# Pseudomonas putida PP_3802 (Cation ABC transporter, ATP-binding protein)

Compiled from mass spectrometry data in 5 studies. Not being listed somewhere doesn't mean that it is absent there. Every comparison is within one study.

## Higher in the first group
- Pseudomonas putida KT2440 wild-type strain cultures | acetate vs glucose as carbon source | 4.1× (n=3)
- Pseudomonas putida KT2440 wild-type strain cultures | glucose with acetate vs glucose alone | 4.6× (n=3)
- cells of engineered Pseudomonas putida KT2440 strains | evolved strain LSM1 vs parental strain JE3692, both in glucose minimal medium | quantified only in Evolved glucose (n=4)
- cells of engineered Pseudomonas putida KT2440 strains | evolved strain LSM1 vs parental strain JE3692, both in high sugar mixture medium | 6.6× (n=4)
- Pseudomonas putida KT2440 CRISPRi strains engineered for isoprenol production | CRISPRi PP_0368+PP_0751+PP_0813 vs control strain | quantified only in 0368+0751+0813 (n=3)
- Pseudomonas putida KT2440 CRISPRi strains engineered for isoprenol production | CRISPRi PP_0368+PP_0751+PP_4189 vs control strain | quantified only in 0368+0751+4189 (n=3)
- Pseudomonas putida KT2440 CRISPRi strains engineered for isoprenol production | CRISPRi PP_0368+PP_0812+PP_0813+PP_0815 vs control strain | quantified only in 0368+0812+0813+0815 (n=3)
- Pseudomonas putida KT2440 CRISPRi strains engineered for isoprenol production | CRISPRi PP_0368+PP_0812+PP_0815+PP_2136 vs control strain | quantified only in 0368+0812+0815+2136 (n=3); this study has 4 more such comparisons
- rhamnolipid-producing Pseudomonas putida JAG1 (KT2440 derivative) cells grown in M9 mineral medium | acetate vs glucose as sole carbon source | 2.6× (n=5)
- genome-reduced Pseudomonas putida KT2440 SEM1.4 cells grown on acetate minimal medium | acetate-evolved clone vs parental strain, both grown in 100 mM acetate | 2.2× (n=4)